== THBS4 (Thrombospondin 4), Oryctolagus cuniculus [A0A5F9D0T9] ==

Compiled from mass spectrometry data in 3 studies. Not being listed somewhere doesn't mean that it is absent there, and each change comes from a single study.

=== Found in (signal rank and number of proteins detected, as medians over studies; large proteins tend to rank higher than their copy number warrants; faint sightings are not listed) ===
- heart left ventricle; #1400 of 4300 (1 study)

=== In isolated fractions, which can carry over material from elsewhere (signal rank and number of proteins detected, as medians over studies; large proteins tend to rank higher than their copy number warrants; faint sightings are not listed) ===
- blood serum, depleted of abundant proteins (Oryctolagus cuniculus with Schistosoma japonicum); #83 of 280 (1 study)

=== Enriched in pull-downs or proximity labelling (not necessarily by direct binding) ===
- anti-DHFR immunoprecipitates from rabbit reticulocyte lysate containing in vitro synthesized DHFR | Atp5 presequence-DHFR pull-down vs DHFR alone | quantified only in Atp5-DHFR (n=3)